**DSL1 Protein transport protein DSL1 in Saccharomyces cerevisiae**

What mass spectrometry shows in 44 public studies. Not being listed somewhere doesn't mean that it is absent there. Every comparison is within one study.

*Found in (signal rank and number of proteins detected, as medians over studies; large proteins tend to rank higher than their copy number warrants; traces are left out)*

- cultured cells; rank 1800 of 3700 (41 studies, middle half 1400 to 2200)
- meiotic cells; rank 1600 of 2600 (1 study)

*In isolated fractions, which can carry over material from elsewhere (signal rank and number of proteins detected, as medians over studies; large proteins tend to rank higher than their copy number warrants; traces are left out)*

- cultured cells, ER membranes, Rtn1 immunoisolation; rank 280 of 1600 (1 study)
- cultured cells, ER membranes, Elo3 immunoisolation; rank 340 of 2100 (1 study)

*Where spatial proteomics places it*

- endoplasmic reticulum; yeast cells

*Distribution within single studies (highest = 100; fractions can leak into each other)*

- fractions of cultured cells: ER membranes, Rtn1 immunoisolation 100, carbonate-washed membranes 18, crude membranes 10, whole 6
- fractions of cultured cells: 6,000 g pellet 100, 3,000 g pellet 92, 1,000 g pellet 71, 12,000 g pellet 41, down to 78,000 g pellet 1

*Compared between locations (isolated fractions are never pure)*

- Elo3-isolated ER membranes vs whole cell lysate [Saccharomyces cerevisiae cells expressing Elo3 bait grown in SCD complete medium]: 14x higher (n=3)
- Rtn1-isolated ER membranes vs whole cell lysate [Saccharomyces cerevisiae cells expressing Rtn1 bait grown in SCD complete medium]: 14x higher (n=3)

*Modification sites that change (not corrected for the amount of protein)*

- S408 phosphorylation (P53847): nitrogen starvation vs exponential growth, wild type [Saccharomyces cerevisiae wild-type cells grown in synthetic dextrose complete medium]: 3.9x higher (n=6)